**Inositol 1,4,5-trisphosphate-gated calcium channel ITPR1 (ITPR1), Homo sapiens [Q14643] (entries 1 to 225 of 450)**

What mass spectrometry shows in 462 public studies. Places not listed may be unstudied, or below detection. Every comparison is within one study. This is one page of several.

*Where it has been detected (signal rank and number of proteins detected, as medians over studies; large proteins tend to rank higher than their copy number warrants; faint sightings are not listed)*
  Purkinje cells | rank 71 of 3400 (1 study)
  prefrontal cortex | rank 180 of 8500 (1 study)
  iris | rank 110 of 2800 (1 study)
  cerebellar cortex | rank 83 of 1500 (1 study)
  oocytes | rank 110 of 1900 (1 study)
  cervical squamous cell carcinoma cells | rank 220 of 6300 (1 study)
  iPSC-derived retinal pigment epithelium | rank 420 of 7600 (1 study)
  cerebellum | rank 320 of 3700 (5 studies, 29 to 580)
  K029A cells | rank 490 of 6600 (1 study)
  nasal mucosa | rank 390 of 4000 (1 study)
  femoral artery | rank 370 of 3600 (1 study)
  premotor cortex | rank 430 of 3700 (1 study)
  temporal artery | rank 460 of 4200 (1 study)
  occipital artery | rank 500 of 4200 (1 study)
  H4 neuroglioma cells | rank 460 of 3500 (1 study)
  LM3 cells | rank 620 of 5300 (1 study)
  THP-1 macrophages (Homo sapiens with Vaccinia virus) | rank 760 of 7200 (1 study)
  blood platelets | rank 470 of 2600 (4 studies, 97 to 880)
  platelets | rank 540 of 3300 (6 studies, 440 to 800)
  granulosa cells | rank 610 of 4000 (4 studies, 190 to 920)
  OCI-AML2 cells | rank 760 of 6100 (1 study)
  peripheral blood mononuclear cells | rank 780 of 6100 (4 studies, 170 to 3100)
  skin-derived mast cells | rank 670 of 4100 (1 study)
  iPSC-derived cardioids | rank 740 of 4600 (1 study)
  perirhinal cortex | rank 790 of 4900 (1 study)
  GSC456 glioblastoma stem cells | rank 1100 of 7000 (1 study)
  renal proximal tubular epithelial cells | rank 1100 of 7500 (1 study)
  RC-K8 cells | rank 1100 of 7800 (1 study)
  pleura | rank 970 of 5500 (1 study)
  entorhinal cortex | rank 910 of 4800 (1 study)
  renal proximal tubular epithelial cells (Homo sapiens with BK polyomavirus) | rank 1100 of 7500 (1 study)
  TEX cells | rank 1100 of 6800 (1 study)
  peripheral blood AML blasts | rank 990 of 5500 (1 study)
  skin mast cells | rank 730 of 2900 (1 study)
  ME-1 cells | rank 1000 of 5800 (1 study)
  NB1 cells | rank 1200 of 8300 (2 studies, 100 to 2400)
  KYSE-270 cells | rank 1200 of 8300 (1 study)
  adipose tissue mast cells | rank 760 of 3000 (1 study)
  cerebral cortex | rank 1100 of 5500 (4 studies, 640 to 1600)
  acute myeloid leukemia cells | rank 930 of 4300 (1 study)
  THP-1 cells (Homo sapiens with Mycobacterium marinum) | rank 790 of 3100 (1 study)
  kidney tubulointerstitium | rank 1200 of 6800 (1 study)
  thoracic aorta | rank 1200 of 6800 (1 study)
  hippocampal graft (Homo sapiens with Mus musculus) | rank 1400 of 7600 (1 study)
  CaOV3 cells | rank 1100 of 5000 (1 study)
  testis | rank 1200 of 5700 (1 study)
  urothelial cells (Homo sapiens with BK polyomavirus) | rank 1400 of 7500 (1 study)
  urothelial cells | rank 1400 of 7500 (1 study)
  CA1 region of hippocampus | rank 1200 of 5300 (1 study)
  THP-1 cells (Homo sapiens with Semliki Forest virus) | rank 1200 of 4900 (1 study)
  KG-1 cells | rank 1300 of 6000 (1 study)
  peripheral blood leukemia cells | rank 1300 of 5600 (3 studies, 1300 to 1400)
  RH36 cells | rank 1100 of 4300 (1 study)
  retinal pigment epithelium | rank 1500 of 7100 (1 study)
  macrophages | rank 1100 of 3600 (2 studies, 890 to 1300)
  MRC-5 cells | rank 1400 of 5900 (1 study)
  THP-1 cells | rank 1300 of 5100 (15 studies, middle half 1000 to 1600)
  KBM-7 cells | rank 1600 of 7500 (1 study)
  SIG-M5 cells | rank 1400 of 5800 (1 study)
  SKM-1 cells | rank 1400 of 6000 (1 study)
  pheochromocytoma cells | rank 1100 of 3600 (1 study)
  carotid atherosclerotic plaque | rank 1000 of 3000 (2 studies, 970 to 1100)
  U-87 MG cells | rank 1400 of 5200 (4 studies, 950 to 2000)
  hepatic stellate cells | rank 1600 of 6400 (1 study)
  OCI-AML5 cells | rank 1500 of 5900 (1 study)
  lentoid bodies | rank 1900 of 8700 (1 study)
  synovial membrane | rank 1700 of 7000 (1 study)
  iPSC-derived microglia | rank 1700 of 6700 (2 studies, 1400 to 1900)
  mural thrombus | rank 870 of 1700 (1 study)
  A-498 cells | rank 1800 of 7400 (1 study)
  tumor | rank 1700 of 6200 (1 study)
  MRC-5 cells (Homo sapiens with Simian adenovirus Y25 with Severe acute respiratory syndrome coronavirus 2) | rank 1600 of 5900 (1 study)
  BT40 cells | rank 1500 of 4600 (1 study)
  temporal cortex | rank 1500 of 4800 (2 studies, 1400 to 1600)
  KG-1a cells | rank 1700 of 6000 (1 study)
  NALM-6 cells | rank 2000 of 8100 (1 study)
  MEG-01 cells | rank 1900 of 7300 (2 studies, 660 to 3100)
  fibroblasts (Homo sapiens with Human betaherpesvirus 5) | rank 1800 of 6900 (1 study)
  VCaP cells | rank 1800 of 6300 (2 studies, 1100 to 2400)
  Kasumi-1 cells | rank 1700 of 5900 (1 study)
  infrarenal aorta | rank 1100 of 2300 (1 study)
  SH-SY5Y cells | rank 2000 of 7500 (12 studies, middle half 990 to 3900)
  colon submucosa/wall | rank 1300 of 3000 (1 study)
  D283 Med cells | rank 2300 of 9600 (1 study)
  HT-1080 cells | rank 2200 of 8500 (2 studies, 1800 to 2600)
  KCNR cells | rank 2300 of 8700 (1 study)
  3D bone model | rank 1400 of 3300 (1 study)
  PL-21 cells | rank 1900 of 5700 (1 study)
  THP-1 macrophages | rank 1700 of 4800 (9 studies, middle half 900 to 1900)
  motor cortex | rank 1400 of 3000 (1 study)
  CD34+ hematopoietic stem/progenitor cells | rank 2100 of 7000 (1 study)
  KURAMOCHI cells | rank 1800 of 5100 (1 study)
  occipital cortex | rank 1600 of 3800 (1 study)
  iPSC-derived astrocytes | rank 2100 of 6900 (2 studies, 530 to 3700)
  germinal vesicle oocytes | rank 2000 of 6000 (1 study)
  cholangiocytes | rank 2200 of 7500 (1 study)
  NB4 cells | rank 2000 of 6000 (1 study)
  olfactory mucosa | rank 1500 of 3300 (1 study)
  paraganglioma | rank 1500 of 3500 (1 study)
  PC-3 cells | rank 2200 of 7200 (4 studies, 1300 to 2900)
  parietal cortex | rank 1600 of 3700 (1 study)
  LM2 cells | rank 2300 of 7400 (1 study)
  LNCaP AI cells | rank 2200 of 6700 (1 study)
  pancreatic neuroendocrine neoplasm | rank 2200 of 7000 (1 study)
  HEL92.1.7 cells | rank 2000 of 5800 (1 study)
  BT-20 cells | rank 2400 of 8100 (1 study)
  chronic lymphocytic leukemia cells | rank 1700 of 4000 (2 studies, 1500 to 1900)
  colorectal tumor | rank 2400 of 8000 (2 studies, 520 to 4400)
  peripheral blood leukocytes | rank 1700 of 4100 (1 study)
  ARPE-19 cells | rank 2500 of 8300 (1 study)
  2-cell embryo | rank 2100 of 6100 (1 study)
  monocyte-derived macrophages | rank 2100 of 5700 (7 studies, 1500 to 3700)
  OCI-AML3 cells | rank 2000 of 5100 (2 studies, 1600 to 2400)
  dorsolateral prefrontal cortex | rank 1500 of 2800 (1 study)
  cultured adipocytes | rank 2200 of 6000 (1 study)
  endothelial colony forming cells | rank 2600 of 8300 (1 study)
  substantia nigra | rank 2000 of 5000 (2 studies, 1400 to 2600)
  MV4-11 cells | rank 2400 of 7000 (4 studies, 1400 to 3400)
  PLB-985 cells | rank 2200 of 5900 (1 study)
  lung tumor | rank 2400 of 6600 (3 studies, 2300 to 4600)
  adrenal gland | rank 2300 of 6300 (3 studies, 1800 to 3000)
  AML cells | rank 2200 of 5800 (4 studies, 1600 to 3500)
  AML blasts | rank 2200 of 5800 (2 studies, 1100 to 3400)
  cytotrophoblast progenitor cells | rank 1600 of 2900 (1 study)
  urinary bladder | rank 2000 of 4600 (1 study)
  proximal tubular epithelial cells | rank 2400 of 6400 (1 study)
  SET-2 cells | rank 2300 of 5900 (1 study)
  kidney cortex | rank 2400 of 6200 (1 study)
  coronary artery smooth muscle cells | rank 1800 of 3600 (2 studies, 1700 to 1900)
  frontal cortex | rank 1900 of 3900 (4 studies, 480 to 2300)
  skeletal muscle | rank 2200 of 5100 (1 study)
  iPSC-derived macrophages | rank 2500 of 6400 (2 studies, 1500 to 3400)
  T cells | rank 1900 of 4000 (3 studies, 1700 to 2000)
  left atrium | rank 2200 of 5300 (1 study)
  brain | rank 2200 of 4900 (4 studies, 1100 to 2700)
  naive T cells | rank 2300 of 5400 (1 study)
  neutrophils | rank 1600 of 2500 (1 study)
  CD8+ CAR-T cells | rank 2500 of 6400 (1 study)
  kidney tubular epithelial cells | rank 3000 of 9200 (1 study)
  U-937 cells | rank 2600 of 6400 (3 studies, 2200 to 2800)
  thyroid gland | rank 2100 of 4100 (2 studies, 1300 to 2900)
  T-ALL cells | rank 2800 of 7500 (1 study)
  monocyte-derived mature dendritic cells (Homo sapiens with Human alphaherpesvirus 1) | rank 2000 of 3900 (1 study)
  ML-2 cells | rank 2500 of 5800 (1 study)
  MOLM-13 cells | rank 2500 of 5800 (3 studies, 1300 to 3700)
  HFFF-TERT fibroblasts (Homo sapiens with human cytomegalovirus) | rank 2800 of 7300 (1 study)
  temporal lobe | rank 2000 of 3800 (1 study)
  BE(2)-C cells | rank 2800 of 7400 (1 study)
  valve interstitial cells | rank 2900 of 7600 (1 study)
  Mono-Mac-6 cells | rank 2600 of 6000 (1 study)
  SK-N-BE(2) cells | rank 2700 of 6600 (2 studies, 2600 to 2800)
  HL-60 cells | rank 2500 of 5700 (3 studies, 1300 to 3200)
  SK-MEL-28 cells | rank 3500 of 11000 (1 study)
  T-REx-293 cells | rank 3200 of 8900 (1 study)
  Flp-In T-REx 293 cells | rank 3000 of 8300 (1 study)
  midbrain organoids | rank 2600 of 6300 (1 study)
  pericytes | rank 2700 of 6500 (1 study)
  cancer-associated fibroblasts | rank 2800 of 6700 (2 studies, 2100 to 3400)
  EOL-1 cells | rank 2600 of 5900 (1 study)
  AGS cells | rank 2500 of 5300 (3 studies, 2200 to 4400)
  skeletal muscle fibers | rank 2000 of 3200 (1 study)
  esophagus | rank 2600 of 5800 (3 studies, 1600 to 3800)
  HFFF-TERT fibroblasts (Homo sapiens with Human betaherpesvirus 5) | rank 2900 of 7000 (2 studies, 2700 to 3200)
  MM6 cells | rank 2700 of 5900 (1 study)
  RD cells | rank 3100 of 7700 (2 studies, 2000 to 4100)
  MAST109 cells | rank 3300 of 8700 (1 study)
  CD4+CCR6+ T cells | rank 2500 of 5000 (1 study)
  Mast97 cells | rank 3300 of 8700 (1 study)
  SD-1 cells | rank 2700 of 5700 (1 study)
  lung | rank 2700 of 5800 (5 studies, 1000 to 3200)
  pancreatic tumor | rank 3200 of 8200 (2 studies, 2000 to 4500)
  blood | rank 2100 of 3400 (1 study)
  kidney | rank 2600 of 5200 (2 studies, 2100 to 3100)
  PSN1 cells | rank 3400 of 8900 (1 study)
  fibroblastic foci | rank 1900 of 2700 (1 study)
  left ventricle | rank 2600 of 5300 (4 studies, 2000 to 4000)
  hippocampus | rank 2300 of 4200 (3 studies, 1000 to 2700)
  HEL cells | rank 2700 of 5500 (1 study)
  tonsil | rank 2600 of 5000 (1 study)
  CD4+ CAR-T cells | rank 2600 of 5100 (1 study)
  A549-ACE2 cells | rank 2600 of 5100 (1 study)
  H4 cells | rank 2600 of 5100 (1 study)
  CD8+ T cells | rank 2000 of 2900 (1 study)
  melanoma | rank 3100 of 7300 (1 study)
  fibroblasts | rank 3100 of 7000 (2 studies, 2300 to 3900)
  U1 cells (Homo sapiens with Human immunodeficiency virus 1) | rank 3000 of 6400 (1 study)
  mitral valve | rank 2000 of 3000 (1 study)
  pericytes (Homo sapiens with Severe acute respiratory syndrome coronavirus 2) | rank 3000 of 6500 (1 study)
  breast | rank 3200 of 7300 (1 study)
  HSMM-C3 cells | rank 2400 of 4100 (1 study)
  HepG2 cells | rank 2900 of 6000 (10 studies, middle half 2200 to 3900)
  HLE-B3 cells | rank 2600 of 4600 (1 study)
  pericytes (Homo sapiens with Human immunodeficiency virus 1 with Severe acute respiratory syndrome coronavirus 2) | rank 3000 of 6500 (1 study)
  A549 cells | rank 3200 of 7300 (6 studies, 1100 to 6300)
  LNCaP cells | rank 3000 of 6300 (5 studies, 1700 to 4500)
  Ramos cells | rank 3100 of 6700 (2 studies, 3000 to 3200)
  right atrium | rank 2800 of 5200 (2 studies, 2700 to 2800)
  NBL-S cells | rank 2400 of 3900 (1 study)
  UT-7 cells | rank 2900 of 5900 (1 study)
  iPSC-derived cardiomyocytes | rank 3600 of 8800 (2 studies, 2400 to 4800)
  intermediate monocytes | rank 2500 of 4100 (1 study)
  CD4+ T cells | rank 3400 of 7700 (2 studies, 2000 to 4800)
  OV231 cells | rank 3300 of 7200 (1 study)
  Hs 578T cells | rank 3000 of 5800 (1 study)
  SW1463 cells | rank 3700 of 8600 (1 study)
  KGN cells | rank 2500 of 4100 (1 study)
  BT-549 cells | rank 3400 of 7200 (2 studies, 2200 to 4600)
  KMS-34 cells | rank 2700 of 4700 (1 study)
  craniopharyngioma | rank 2900 of 5300 (1 study)
  liver | rank 3100 of 5800 (6 studies, 490 to 4200)
  hCMEC/D3 cells | rank 3000 of 5500 (2 studies, 1800 to 4200)
  451Lu cells | rank 2600 of 4000 (1 study)
  heart left ventricle | rank 3000 of 5500 (3 studies, 510 to 3800)
  mature monocyte-derived dendritic cells (Homo sapiens with human herpesvirus 1) | rank 2500 of 3800 (1 study)
  mature monocyte-derived dendritic cells | rank 2500 of 3800 (1 study)
  pancreatic stroma | rank 3000 of 5300 (1 study)
  MIA PaCa-2 cells | rank 3800 of 8600 (1 study)
  leukemic stem/progenitor cells | rank 3700 of 7800 (1 study)
  memory T cells | rank 3100 of 5500 (1 study)
  SK-N-BE(2) cells (Homo sapiens with Human alphaherpesvirus 3) | rank 3100 of 5600 (1 study)
  kidney organoids | rank 2700 of 4200 (1 study)
  SW1990 cells | rank 3500 of 7000 (1 study)
  exocrine pancreas parenchyma | rank 3200 of 5900 (1 study)
  Panc-1 cells | rank 3500 of 6900 (2 studies, 2300 to 4700)
  K562 cells | rank 3700 of 7300 (9 studies, middle half 3200 to 4100)